Protein content of left ventricular apex from Dahl salt-sensitive rats on low- or high-salt diets, with and without canagliflozin [1-424 of 3392]

Left ventricular apical tissue was taken from male Dahl salt-sensitive rats after 12 weeks on a low-salt diet, on a high-salt diet that causes hypertension and heart failure with preserved ejection fraction, or on the high-salt diet with daily oral canagliflozin. Canagliflozin blocks the sodium-glucose cotransporter SGLT2 in the kidney, causing glucose and sodium loss in urine, and drugs of this class improve outcomes in heart failure. This page combines all three groups into a single picture of the protein content of the rat left ventricle.

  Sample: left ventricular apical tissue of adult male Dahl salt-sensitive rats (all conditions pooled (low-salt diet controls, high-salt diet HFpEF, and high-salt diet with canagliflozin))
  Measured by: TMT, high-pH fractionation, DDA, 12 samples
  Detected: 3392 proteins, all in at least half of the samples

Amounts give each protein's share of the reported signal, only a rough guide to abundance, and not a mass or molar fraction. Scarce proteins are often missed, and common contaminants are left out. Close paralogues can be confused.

Myosin-6 (Myh6): 33000 ppm; Actinin alpha 2 (Actn2): 7000 ppm; Plectin (Plec): 6700 ppm; Myosin-binding protein C, cardiac-type (Mybpc3): 6300 ppm; ATP synthase F(1) complex subunit alpha, mitochondrial (Atp5f1a): 6100 ppm; Myosin-7 (Myh7): 6000 ppm; Aconitate hydratase, mitochondrial (Aco2): 5600 ppm; AHNAK nucleoprotein (Ahnak): 5500 ppm; Ryanodine receptor 2 (Ryr2): 5300 ppm; ATP synthase F(1) complex catalytic subunit beta, mitochondrial (Atp5f1b): 5000 ppm; Spectrin alpha chain, non-erythrocytic 1 (Sptan1): 4900 ppm; Dystrophin (Dmd): 4900 ppm; Nicotinamide nucleotide transhydrogenase (Nnt): 4800 ppm; Myomesin 1 (Myom1): 4800 ppm.
Desmoplakin (Dsp): 4700 ppm; Myomesin 2 (Myom2): 4500 ppm; Filamin-C (Flnc): 4500 ppm; Albumin (Alb): 4300 ppm; Myosin light chain 3 (Myl3): 4100 ppm; Malate dehydrogenase, mitochondrial (Mdh2): 4100 ppm; Spectrin beta chain (Sptbn1): 4000 ppm; Myoglobin (Mb): 4000 ppm; Alpha-1-inhibitor 3 (A1i3): 3900 ppm; Vinculin (Vcl): 3900 ppm; Aspartate aminotransferase, mitochondrial (Got2): 3900 ppm; NADH-ubiquinone oxidoreductase 75 kDa subunit, mitochondrial (Ndufs1): 3800 ppm; Trifunctional enzyme subunit alpha, mitochondrial (Hadha): 3800 ppm; Glycogen phosphorylase, muscle form (Pygm): 3800 ppm.
Obscurin, cytoskeletal calmodulin and titin-interacting RhoGEF (Obscn): 3800 ppm; Isocitrate dehydrogenase [NADP], mitochondrial (Idh2): 3700 ppm; Creatine kinase M-type (Ckm): 3700 ppm; Glyceraldehyde-3-phosphate dehydrogenase (Gapdh): 3600 ppm; Creatine kinase S-type, mitochondrial (Ckmt2): 3600 ppm; L-lactate dehydrogenase B chain (Ldhb): 3600 ppm; Very long-chain specific acyl-CoA dehydrogenase, mitochondrial (Acadvl): 3500 ppm; Complement C3 (C3): 3300 ppm; Non-selective voltage-gated ion channel VDAC1 (Vdac1): 3200 ppm; Solute carrier family 25 member 3 (Slc25a3): 3200 ppm; 2-oxoglutarate dehydrogenase complex component E1 (Ogdh): 3200 ppm; Long-chain specific acyl-CoA dehydrogenase, mitochondrial (Acadl): 3200 ppm; 3-ketoacyl-CoA thiolase, mitochondrial (Acaa2): 3100 ppm; Hemoglobin subunit beta-1 (Hbb): 3000 ppm.
Desmin (Des): 3000 ppm; ADP/ATP translocase 1 (Slc25a4): 3000 ppm; Succinate dehydrogenase [ubiquinone] flavoprotein subunit, mitochondrial (Sdha): 2800 ppm; Cytoplasmic dynein 1 heavy chain 1 (Dync1h1): 2800 ppm; Laminin subunit alpha 2 (Lama2): 2700 ppm; Nebulette (Nebl): 2700 ppm; Cardiac titin N2B isoform (Q7TMZ9): 2600 ppm; Malate dehydrogenase, cytoplasmic (Mdh1): 2600 ppm; MICOS complex subunit Mic60 (Immt): 2600 ppm; Cardiac titin N2BA isoform (Q7TN00): 2600 ppm; Long-chain-fatty-acid--CoA ligase 1 (Acsl1): 2500 ppm; Stress-70 protein, mitochondrial (Hspa9): 2400 ppm; Troponin T, cardiac muscle (Tnnt2): 2400 ppm; Myosin-9 (Myh9): 2400 ppm.
Signal recognition particle receptor subunit beta (Tf): 2400 ppm; Heat shock cognate 71 kDa protein (Hspa8): 2400 ppm; Pyruvate kinase PKM (Pkm): 2400 ppm; Talin 2 (Tln2): 2300 ppm; 60 kDa heat shock protein, mitochondrial (Hspd1): 2300 ppm; Tubulin beta-4B chain (Tubb4b): 2300 ppm; Alpha-1-macroglobulin (A1m): 2300 ppm; Glycogen phosphorylase, brain form (Pygb): 2200 ppm; Amylo-1, 6-glucosidase, 4-alpha-glucanotransferase (Glycogen debranching enzyme, glycogen storage disease type III) (Predicted), isoform CRA_a (Agl): 2200 ppm; Methylmalonate-semialdehyde/malonate-semialdehyde dehydrogenase [acylating], mitochondrial (Aldh6a1): 2200 ppm; Electron transfer flavoprotein-ubiquinone oxidoreductase, mitochondrial (Etfdh): 2200 ppm; Fructose-bisphosphate aldolase A (Aldoa): 2200 ppm; Myosin regulatory light chain 2, ventricular/cardiac muscle isoform (Myl2): 2200 ppm; Carnitine O-palmitoyltransferase 2, mitochondrial (Cpt2): 2200 ppm.
Succinate-CoA ligase subunit beta (Sucla2): 2100 ppm; ATP synthase peripheral stalk subunit OSCP, mitochondrial (Atp5po): 2100 ppm; Cytochrome b-c1 complex subunit 2, mitochondrial (Uqcrc2): 2100 ppm; Phosphoglycerate kinase 1 (Pgk1): 2100 ppm; Clathrin heavy chain 1 (Cltc): 2000 ppm; Hemoglobin subunit alpha-1/2 (Hba1): 2000 ppm; Sarcalumenin (Srl): 2000 ppm; Cytochrome c oxidase subunit 4 isoform 1, mitochondrial (Cox4i1): 2000 ppm; Enoyl-CoA hydratase, mitochondrial (Echs1): 2000 ppm; Citrate synthase, mitochondrial (Cs): 1900 ppm; NADH dehydrogenase [ubiquinone] iron-sulfur protein 2, mitochondrial (Ndufs2): 1900 ppm; Electron transfer flavoprotein subunit alpha, mitochondrial (Etfa): 1900 ppm; Sodium/potassium-transporting ATPase subunit alpha-1 (Atp1a1): 1900 ppm; Laminin subunit gamma 1 (Lamc1): 1800 ppm.
Cardiac troponin C (Tnnc1): 1800 ppm; Heat shock protein HSP 90-beta (Hsp90ab1): 1800 ppm; Pyruvate dehydrogenase E1 component subunit beta, mitochondrial (Pdhb): 1800 ppm; Annexin A6 (Anxa6): 1800 ppm; Propionyl coenzyme A carboxylase, beta polypeptide (Pccb): 1800 ppm; RCG55135, isoform CRA_b (Tln1): 1700 ppm; Short-chain specific acyl-CoA dehydrogenase, mitochondrial (Acads): 1700 ppm; Fatty acid-binding protein, heart (Fabp3): 1700 ppm; LIM domain-binding 3 (Ldb3): 1700 ppm; Alpha-crystallin B chain (Cryab): 1700 ppm; Annexin A5 (Anxa5): 1700 ppm; Nascent polypeptide-associated complex subunit alpha (Naca): 1700 ppm; Dihydrolipoyl dehydrogenase, mitochondrial (Dld): 1700 ppm; Dysferlin (Dysf): 1700 ppm.
EH domain-containing protein 1 (Ehd1): 1600 ppm; Leucine-rich PPR motif-containing protein, mitochondrial (Lrpprc): 1600 ppm; Elongation factor Tu, mitochondrial (Tufm): 1600 ppm; Fibrillin 1 (Fbn1): 1600 ppm; Fumarate hydratase, mitochondrial (Fh): 1600 ppm; Aldehyde dehydrogenase, mitochondrial (Aldh2): 1600 ppm; Xin actin-binding repeat-containing protein 2 (Xirp2): 1600 ppm; Triosephosphate isomerase (Tpi1): 1600 ppm; Elongation factor 2 (Eef2): 1500 ppm; NADH dehydrogenase [ubiquinone] flavoprotein 1, mitochondrial (Ndufv1): 1500 ppm; L-lactate dehydrogenase A chain (Ldha): 1500 ppm; Succinyl-CoA:3-ketoacid coenzyme A transferase 1, mitochondrial (Oxct1): 1500 ppm; Acetyl-CoA acetyltransferase, mitochondrial (Acat1): 1500 ppm; Alpha-enolase (Eno1): 1500 ppm.
Endoplasmic reticulum chaperone BiP (Hspa5): 1500 ppm; Heat shock 70 kDa protein 4 (Hspa4): 1400 ppm; Phosphoglycerate mutase 2 (Pgam2): 1400 ppm; Catenin (Cadherin associated protein), alpha 1 (Ctnna1): 1400 ppm; Succinate dehydrogenase [ubiquinone] iron-sulfur subunit, mitochondrial (Sdhb): 1400 ppm; Elongation factor 1-alpha 2 (Eef1a2): 1400 ppm; Prelamin-A/C (Lmna): 1400 ppm; Non-selective voltage-gated ion channel VDAC2 (Vdac2): 1400 ppm; Tripartite motif-containing protein 72 (Trim72): 1400 ppm; Isocitrate dehydrogenase [NAD] subunit alpha, mitochondrial (Idh3a): 1400 ppm; Laminin subunit beta 1 (Lamb1): 1400 ppm; Hexokinase-1 (Hk1): 1400 ppm; Troponin I, cardiac muscle (Tnni3): 1400 ppm; Filamin A (Flna): 1400 ppm.
Carnitine O-palmitoyltransferase 1, muscle isoform (Cpt1b): 1400 ppm; Apoptosis-inducing factor 1, mitochondrial (Aifm1): 1400 ppm; Phosphoglucomutase-1 (Pgm1): 1400 ppm; NADH dehydrogenase [ubiquinone] 1 alpha subcomplex subunit 9, mitochondrial (Ndufa9): 1400 ppm; Nebulin-related-anchoring protein (Nrap): 1400 ppm; NADH dehydrogenase [ubiquinone] 1 alpha subcomplex subunit 10, mitochondrial (Ndufa10): 1400 ppm; Pyruvate dehydrogenase E1 component subunit alpha, somatic form, mitochondrial (Pdha1): 1400 ppm; Heparan sulfate proteoglycan 2 (Hspg2): 1400 ppm; Dynamin-like GTPase OPA1, mitochondrial (Opa1): 1300 ppm; Prohibitin 1 (Phb1): 1300 ppm; Vimentin (Vim): 1300 ppm; Hemopexin (Hpx): 1300 ppm; ATP synthase F(1) complex subunit gamma, mitochondrial (Atp5f1c): 1300 ppm; Glutathione S-transferase Mu 2 (Gstm2): 1300 ppm.
Dihydrolipoyllysine-residue acetyltransferase component of pyruvate dehydrogenase complex, mitochondrial (Dlat): 1300 ppm; Sorbin and SH3 domain-containing protein 1 (Sorbs1): 1300 ppm; Spectrin beta chain (Sptb): 1300 ppm; Succinate-CoA ligase subunit beta (Suclg2): 1300 ppm; Aspartate aminotransferase, cytoplasmic (Got1): 1300 ppm; Trifunctional enzyme subunit beta, mitochondrial (Hadhb): 1300 ppm; Sorting and assembly machinery component 50 homolog (Samm50): 1300 ppm; ATP synthase peripheral stalk subunit d, mitochondrial (Atp5pd): 1200 ppm; Coiled-coil domain-containing protein 141 (Ccdc141): 1200 ppm; NADH dehydrogenase [ubiquinone] 1 alpha subcomplex subunit 5 (Ndufa5): 1200 ppm; Microtubule-associated protein (Map4): 1200 ppm; ES1 protein homolog, mitochondrial (P56571): 1200 ppm; NADH dehydrogenase (Ubiquinone) Fe-S protein 3 (Predicted), isoform CRA_c (Ndufs3): 1200 ppm; Propionyl-CoA carboxylase alpha chain, mitochondrial (Pcca): 1200 ppm.
Electrogenic aspartate/glutamate antiporter SLC25A12, mitochondrial (Slc25a12): 1200 ppm; AFG3-like matrix AAA peptidase subunit 2 (Afg3l2): 1200 ppm; Laminin subunit beta-2 (Lamb2): 1200 ppm; Carnitine O-acetyltransferase (Crat): 1200 ppm; Moesin (Msn): 1100 ppm; Beta-enolase (Eno3): 1100 ppm; ATP-dependent 6-phosphofructokinase, muscle type (Pfkm): 1100 ppm; Fatty acid-binding protein, adipocyte (Fabp4): 1100 ppm; ATP synthase peripheral stalk subunit b, mitochondrial (Atp5pb): 1100 ppm; Striated muscle-specific serine/threonine-protein kinase (Speg): 1100 ppm; Tensin 1 (Tns1): 1100 ppm; Hydroxysteroid dehydrogenase-like protein 2 (Hsdl2): 1100 ppm; Cytochrome c oxidase subunit 5A, mitochondrial (Cox5a): 1100 ppm; Glioblastoma amplified sequence (Nipsnap2): 1100 ppm.
Isocitrate dehydrogenase [NADP] cytoplasmic (Idh1): 1100 ppm; Cysteine and glycine-rich protein 3 (Csrp3): 1100 ppm; Protein phosphatase 1 regulatory subunit (Ppp1r12b): 1100 ppm; 2,4-dienoyl-CoA reductase [(3E)-enoyl-CoA-producing], mitochondrial (Decr1): 1100 ppm; 3-hydroxyacyl-CoA dehydrogenase type-2 (Hsd17b10): 1100 ppm; Isovaleryl-CoA dehydrogenase, mitochondrial (Ivd): 1100 ppm; Cytochrome b-c1 complex subunit 1, mitochondrial (Uqcrc1): 1100 ppm; Perilipin 4 (Plin4): 1100 ppm; Medium-chain specific acyl-CoA dehydrogenase, mitochondrial (Acadm): 1100 ppm; Transitional endoplasmic reticulum ATPase (Vcp): 1100 ppm; Glucose-6-phosphate isomerase (Gpi): 1000 ppm; Inter alpha-trypsin inhibitor, heavy chain 4 (Itih4): 1000 ppm; Alpha-actinin-4 (Actn4): 1000 ppm; Titin (Ttn): 1000 ppm.
Electron transfer flavoprotein subunit beta (Etfb): 1000 ppm; Uncharacterized protein (D3Z874): 1000 ppm; Medium-chain acyl-CoA ligase ACSF2, mitochondrial (Acsf2): 990 ppm; Aldo-keto reductase family 1 member B1 (Akr1b1): 990 ppm; Mitochondrial 2-oxoglutarate/malate carrier protein (Slc25a11): 990 ppm; Junction plakoglobin (Jup): 990 ppm; Histone H4 (H4c2): 980 ppm; Hydroxyacyl-coenzyme A dehydrogenase, mitochondrial (Hadh): 980 ppm; Nucleoside diphosphate kinase B (Nme2): 980 ppm; eIF5-mimic protein 1 (Bzw2): 980 ppm; Dihydrolipoamide acetyltransferase component of pyruvate dehydrogenase complex (Dbt): 980 ppm; NADH dehydrogenase [ubiquinone] flavoprotein 2, mitochondrial (Ndufv2): 970 ppm; Cytochrome c oxidase subunit 2 (Mt-co2): 970 ppm; Complement C4 (C4): 970 ppm.
Sarcolemmal membrane-associated protein (Slmap): 970 ppm; Titin (Q9JJ49): 960 ppm; Four and a half LIM domains protein 1 (Fhl1): 960 ppm; 14-3-3 protein zeta/delta (Ywhaz): 960 ppm; Caveolae-associated protein 1 (Cavin1): 950 ppm; Fibronectin (Fn1): 950 ppm; Cytochrome b-c1 complex subunit Rieske, mitochondrial (Uqcrfs1): 950 ppm; Glutamate dehydrogenase 1, mitochondrial (Glud1): 950 ppm; Endoplasmin (Hsp90b1): 940 ppm; Filamin B (Flnb): 930 ppm; Tripeptidyl-peptidase 2 (Tpp2): 930 ppm; Aminopeptidase (Npepps): 930 ppm; Ubiquitin-like modifier-activating enzyme 1 (Uba1): 930 ppm; 14-3-3 protein epsilon (Ywhae): 920 ppm.
Alpha-aminoadipic semialdehyde dehydrogenase (Aldh7a1): 920 ppm; Myosin heavy chain 14 (Myh14): 920 ppm; Myozenin 2 (Myoz2): 910 ppm; Electrogenic aspartate/glutamate antiporter SLC25A13, mitochondrial (Slc25a13): 900 ppm; Cytochrome b-c1 complex subunit 7 (Uqcrb): 900 ppm; Mitochondrial pyruvate carrier 2 (Mpc2): 900 ppm; 10 kDa heat shock protein, mitochondrial (Hspe1): 900 ppm; Fibrinogen alpha chain (Fga): 890 ppm; Adenylate kinase isoenzyme 1 (Ak1): 890 ppm; Stress-induced-phosphoprotein 1 (Stip1): 870 ppm; Adenylate kinase 2, mitochondrial (Ak2): 870 ppm; Cardiomyopathy-associated 5 (Cmya5): 870 ppm; Peptidyl-prolyl cis-trans isomerase A (Ppia): 860 ppm; RGD1310159 protein (RGD1310159): 860 ppm.
Isoleucyl-tRNA synthetase 2, mitochondrial (Iars2): 860 ppm; Synaptopodin-2 (Synpo2): 860 ppm; Rab GDP dissociation inhibitor beta (Gdi2): 850 ppm; T-kininogen 2 (Kng1): 850 ppm; 3-hydroxyisobutyrate dehydrogenase, mitochondrial (Hibadh): 850 ppm; Succinate--CoA ligase [ADP/GDP-forming] subunit alpha, mitochondrial (Suclg1): 850 ppm; Protein phosphatase 2 (Formerly 2A), regulatory subunit A (PR 65), alpha isoform, isoform CRA_a (Ppp2r1a): 850 ppm; Creatine kinase B-type (Ckb): 850 ppm; 2-oxoisovalerate dehydrogenase subunit alpha, mitochondrial (Bckdha): 850 ppm; Mitochondrial import receptor subunit TOM70 (Tomm70): 850 ppm; Methylcrotonoyl-CoA carboxylase beta chain, mitochondrial (Mccc2): 850 ppm; Plasminogen (Plg): 840 ppm; Ubiquinol-cytochrome c reductase, complex III subunit X (Uqcr10): 840 ppm; Histone cluster 1 H1 family member c (Hist1h1c): 840 ppm.
Four and a half LIM domains protein 2 (Fhl2): 830 ppm; Kinesin-1 heavy chain (Kif5b): 830 ppm; Dynamin-1-like protein (Dnm1l): 820 ppm; Delta(3,5)-Delta(2,4)-dienoyl-CoA isomerase, mitochondrial (Ech1): 820 ppm; Peroxisomal multifunctional enzyme type 2 (Hsd17b4): 820 ppm; Plakophilin-2 (Pkp2): 810 ppm; Enoyl-CoA delta isomerase 2 (Eci2): 810 ppm; Complement factor H (Cfh): 810 ppm; LIM domain 7 (Lmo7): 800 ppm; Complex I assembly factor ACAD9, mitochondrial (Acad9): 800 ppm; Myocardial zonula adherens protein (Myzap): 790 ppm; Acetyl-Coenzyme A carboxylase 2 (Acacb): 790 ppm; Enoyl-CoA delta isomerase 1, mitochondrial (Eci1): 790 ppm; Bifunctional purine biosynthesis protein ATIC (Atic): 780 ppm.
26S proteasome regulatory subunit 7 (Psmc2): 780 ppm; Acetyl-coenzyme A synthetase (Acss1): 770 ppm; Protein disulfide-isomerase (P4hb): 770 ppm; Small ribosomal subunit protein eS4 (Rps4x): 770 ppm; WD repeat-containing protein 1 (Wdr1): 770 ppm; Chaperonin subunit 8 (Theta) (Predicted), isoform CRA_a (Cct8): 770 ppm; Malic enzyme (Me3): 770 ppm; NADH:ubiquinone oxidoreductase subunit B10 (Ndufb10): 760 ppm; Serine protease inhibitor A3K (Serpina3k): 760 ppm; Cullin-associated NEDD8-dissociated protein 2 (Cand2): 760 ppm; Complement C5 (C5): 760 ppm; Cytochrome c, somatic (Cycs): 760 ppm; Calsequestrin-2 (Casq2): 750 ppm; Glycerol-3-phosphate dehydrogenase [NAD(+)], cytoplasmic (Gpd1): 750 ppm.
Titin (Q63580): 750 ppm; T-complex protein 1 subunit gamma (Cct3): 750 ppm; Nidogen-1 (Nid1): 750 ppm; Citramalyl-CoA lyase, mitochondrial (Clybl): 750 ppm; Elongation factor G, mitochondrial (Gfm1): 740 ppm; Alpha-1-antiproteinase (Serpina1): 740 ppm; EH domain-containing protein 2 (Ehd2): 740 ppm; Apolipoprotein A-I (Apoa1): 740 ppm; Cytochrome c-1 (Cyc1): 740 ppm; Actin-binding LIM protein 1 (Ablim1): 740 ppm; Afamin (Afm): 730 ppm; 4-trimethylaminobutyraldehyde dehydrogenase (Aldh9a1): 730 ppm; Lon protease homolog, mitochondrial (Lonp1): 730 ppm; Isocitrate dehydrogenase [NAD] subunit beta, mitochondrial (Idh3B): 730 ppm.
EH-domain-containing 4 (Ehd4): 730 ppm; Mitochondrial proton/calcium exchanger protein (Letm1): 720 ppm; Galectin-1 (Lgals1): 720 ppm; Sorbin and SH3 domain-containing protein 2 (Sorbs2): 720 ppm; Annexin (Anxa11): 720 ppm; 14-3-3 protein gamma (Ywhag): 710 ppm; Elongation factor 1-gamma (Eef1g): 710 ppm; 3-hydroxyisobutyryl-CoA hydrolase, mitochondrial (Hibch): 710 ppm; Fibrinogen beta chain (Fgb): 710 ppm; Tropomodulin-1 (Tmod1): 710 ppm; Lamin-B1 (Lmnb1): 710 ppm; Dihydrolipoyllysine-residue succinyltransferase component of 2-oxoglutarate dehydrogenase complex, mitochondrial (Dlst): 700 ppm; Succinate-semialdehyde dehydrogenase, mitochondrial (Aldh5a1): 700 ppm; Bcl-2-interacting death suppressor (Bag3): 700 ppm.
Collagen type VI alpha 2 chain (Col6a2): 700 ppm; Guanine deaminase (Gda): 700 ppm; Unc-45 myosin chaperone B (Unc45b): 700 ppm; Protein-glutamine gamma-glutamyltransferase 2 (Tgm2): 700 ppm; Prohibitin-2 (Phb2): 700 ppm; Calnexin (Canx): 700 ppm; Ribosome-binding protein 1 (Rrbp1): 690 ppm; ATP synthase peripheral stalk subunit F6, mitochondrial (Atp5pf): 690 ppm; Decorin (Dcn): 690 ppm; Catalase (Cat): 690 ppm; Glycogen [starch] synthase, muscle (Gys1): 680 ppm; MICOS complex subunit (Chchd3): 680 ppm; Platelet glycoprotein 4 (Cd36): 680 ppm; Annexin A3 (Anxa3): 680 ppm.
cAMP-dependent protein kinase type I-alpha regulatory subunit (Prkar1a): 680 ppm; Inorganic pyrophosphatase 2 (Ppa2): 670 ppm; Heterogeneous nuclear ribonucleoprotein U (Hnrnpu): 670 ppm; Importin 5 (Ipo5): 670 ppm; RCG56113, isoform CRA_a (Smyd1): 670 ppm; Cullin-associated NEDD8-dissociated protein 1 (Cand1): 670 ppm; CArG-binding factor A (Hnrnpab): 670 ppm; Cytosol aminopeptidase (Lap3): 670 ppm; Peroxiredoxin-6 (Prdx6): 660 ppm; 26S proteasome non-ATPase regulatory subunit 1 (Psmd1): 660 ppm; Dystonin (Dst): 660 ppm; Serine protease inhibitor A3N (Serpina3n): 660 ppm; Unconventional myosin-Ic (Myo1c): 660 ppm; Carbonyl reductase (LOC102556347): 660 ppm.
Hypoxanthine-guanine phosphoribosyltransferase (Hprt1): 660 ppm; NADH dehydrogenase (Ubiquinone) Fe-S protein 8 (Predicted), isoform CRA_a (Ndufs8): 660 ppm; UTP--glucose-1-phosphate uridylyltransferase (Ugp2): 660 ppm; Fibrinogen gamma chain (Fgg): 660 ppm; Fermitin family member 2 (Fermt2): 660 ppm; Methylcrotonoyl-CoA carboxylase subunit alpha, mitochondrial (Mccc1): 650 ppm; Proteasome activator complex subunit 1 (Psme1): 650 ppm; Atypical kinase COQ8A, mitochondrial (Coq8a): 650 ppm; Vacuolar protein sorting-associated protein 35 (Vps35): 650 ppm; DNA damage-binding protein 1 (Ddb1): 650 ppm; Peroxiredoxin-5, mitochondrial (Prdx5): 650 ppm; Adenylosuccinate synthetase isozyme 1 (Adssl1): 650 ppm; IQ motif containing GTPase activating protein 1 (Predicted), isoform CRA_b (Iqgap1): 640 ppm; 26S proteasome non-ATPase regulatory subunit 2 (Psmd2): 640 ppm.
Rho-associated protein kinase 2 (Rock2): 640 ppm; cAMP-dependent protein kinase type II-alpha regulatory subunit (Prkar2a): 640 ppm; NADH dehydrogenase [ubiquinone] 1 alpha subcomplex subunit 12 (Ndufa12): 640 ppm; Glutamyl-prolyl-tRNA synthetase (Eprs): 630 ppm; Laminin subunit alpha 4 (Lama4): 630 ppm; Eukaryotic initiation factor 4A-II (Eif4a2): 630 ppm; Dihydrolipoamide acetyltransferase component of pyruvate dehydrogenase complex (Pdhx): 630 ppm; NADH:ubiquinone oxidoreductase subunit A7 (Ndufa7): 630 ppm; Cytochrome c oxidase subunit (Cox6b1): 620 ppm; NADH dehydrogenase [ubiquinone] 1 alpha subcomplex subunit 11 (Ndufa11): 620 ppm; Microtubule-actin cross-linking factor 1 (Macf1): 620 ppm; Superoxide dismutase [Mn], mitochondrial (Sod2): 620 ppm; Amine oxidase [flavin-containing] A (Maoa): 620 ppm; Cytoplasmic aconitate hydratase (Aco1): 610 ppm.
Maleylacetoacetate isomerase (Gstz1): 610 ppm; Methanethiol oxidase (Selenbp1): 610 ppm; Vitamin D-binding protein (Gc): 610 ppm; MICOS complex subunit (Apool): 610 ppm; ATP synthase F(0) complex subunit g, mitochondrial (Atp5mg): 600 ppm; Phosphatidylethanolamine-binding protein 1 (Pebp1): 600 ppm; Major vault protein (Mvp): 600 ppm; Coatomer subunit alpha (Copa): 600 ppm; Glycerol-3-phosphate dehydrogenase (Gpd1l): 600 ppm; Hexokinase-2 (Hk2): 590 ppm; Scaffold protein ILK (Ilk): 590 ppm; Malonyl-CoA decarboxylase, mitochondrial (Mlycd): 590 ppm; ATP synthase F(0) complex subunit e, mitochondrial (Atp5me): 590 ppm; L-2-hydroxyglutarate dehydrogenase (L2hgdh): 590 ppm.
NADH dehydrogenase [ubiquinone] 1 alpha subcomplex subunit 6 (Ndufa6): 590 ppm; Caveolae-associated protein 2 (Cavin2): 590 ppm; Omega-amidase NIT2 (Nit2): 590 ppm; Acyl-coenzyme A thioesterase 2, mitochondrial (Acot2/Acot1): 590 ppm; Reticulon-4 (Rtn4): 580 ppm; Clustered mitochondria protein homolog (Cluh): 580 ppm; Complement component C9 (C9): 580 ppm; Kelch-like protein 41 (Klhl41): 580 ppm; Microtubule-associated protein 1A (Map1a): 580 ppm; Annexin A2 (Anxa2): 580 ppm; Heat shock protein HSP 90-alpha (Hsp90aa1): 580 ppm; Heat shock protein beta-1 (Hspb1): 570 ppm; CAP-Gly domain-containing linker protein 1 (Clip1): 570 ppm; Cysteine-rich protein 2 (Crip2): 570 ppm.
PDZ and LIM domain protein 1 (Pdlim1): 570 ppm; Nexilin (Nexn): 570 ppm; AP-2 complex subunit beta (Ap2b1): 570 ppm; ADP/ATP translocase 2 (Slc25a5): 570 ppm; Protein disulfide-isomerase A3 (Pdia3): 570 ppm; C-1-tetrahydrofolate synthase, cytoplasmic (Mthfd1): 570 ppm; Small ribosomal subunit protein eS1 (Rps3a): 560 ppm; Dynactin subunit 1 (Dctn1): 560 ppm; Transgelin (Tagln): 560 ppm; Nicotinamide phosphoribosyltransferase (Nampt): 560 ppm; Calcium/calmodulin-dependent protein kinase type II subunit delta (Camk2d): 560 ppm; Growth hormone-regulated TBC protein 1 (Q6TXE7): 560 ppm; T-complex protein 1 subunit alpha (Tcp1): 550 ppm; DnaJ (Hsp40) homolog, subfamily C, member 11 (Dnajc11): 550 ppm.
Integrin alpha-7 (Itga7): 550 ppm; NADH:ubiquinone oxidoreductase subunit A13 (Ndufa13): 540 ppm; Branched-chain-amino-acid aminotransferase, mitochondrial (Bcat2): 540 ppm; Serine (Or cysteine) peptidase inhibitor, clade C (Antithrombin), member 1 (Serpinc1): 540 ppm; Apolipoprotein A-IV (Apoa4): 540 ppm; Heterogeneous nuclear ribonucleoproteins A2/B1 (Hnrnpa2b1): 540 ppm; Sterol carrier protein 2 (Scp2): 540 ppm; Proteasome (Prosome, macropain) 26S subunit, non-ATPase, 3 (Psmd3): 540 ppm; DEAD-box helicase 3, X-linked (Ddx3x): 540 ppm; Delta-1-pyrroline-5-carboxylate dehydrogenase, mitochondrial (Aldh4a1): 540 ppm; Small ribosomal subunit protein uS5 (Rps2): 540 ppm; Polyribonucleotide nucleotidyltransferase 1 (Pnpt1): 540 ppm; Serine (Or cysteine) peptidase inhibitor, clade B, member 6a (Serpinb6a): 530 ppm; NADH dehydrogenase [ubiquinone] iron-sulfur protein 4, mitochondrial (Ndufs4): 530 ppm.
Ecm29 proteasome adaptor and scaffold (Ecpas): 530 ppm; CDGSH iron-sulfur domain-containing protein 1 (Cisd1): 530 ppm; Methylmalonyl-CoA mutase (Mmut): 530 ppm; NADH dehydrogenase (Ubiquinone) 1 beta subcomplex, 7 (Predicted) (Ndufb7): 530 ppm; [Pyruvate dehydrogenase (acetyl-transferring)] kinase isozyme 4, mitochondrial (Pdk4): 530 ppm; Cytochrome c oxidase subunit 5B, mitochondrial (Cox5b): 530 ppm; Phosphoglucomutase-like protein 5 (Pgm5): 530 ppm; [Pyruvate dehydrogenase (acetyl-transferring)] kinase isozyme 1, mitochondrial (Pdk1): 530 ppm; Ubiquitin specific peptidase 9, X chromosome (Predicted) (Usp9x): 530 ppm; Transaldolase (Taldo1): 530 ppm; Mitochondrial carrier 2 (Mtch2): 520 ppm; Annexin A1 (Anxa1): 520 ppm; Kinectin 1 (Ktn1): 520 ppm; Large ribosomal subunit protein uL4 (Rpl4): 520 ppm.
Syntrophin, basic 1 (Predicted) (Sntb1): 510 ppm; Histidine-rich glycoprotein (Hrg): 510 ppm; D-glutamate cyclase (Dglucy): 510 ppm; Heterogeneous nuclear ribonucleoprotein K (Hnrnpk): 510 ppm.

The most abundant proteins are those of the cardiac sarcomere, led by alpha-myosin heavy chain (Myh6) along with actinin, cardiac myosin-binding protein C, myomesins and myoglobin, alongside mitochondrial enzymes of oxidative phosphorylation, the TCA cycle and fatty-acid oxidation, as expected for an oxidative heart muscle. Very large proteins such as plectin, ryanodine receptor 2, dystrophin and obscurin rank higher than their molar amounts would suggest, because summed peptide intensity favours long proteins. Albumin, hemoglobin, complement C3 and alpha-1-inhibitor 3 reflect blood retained in the tissue.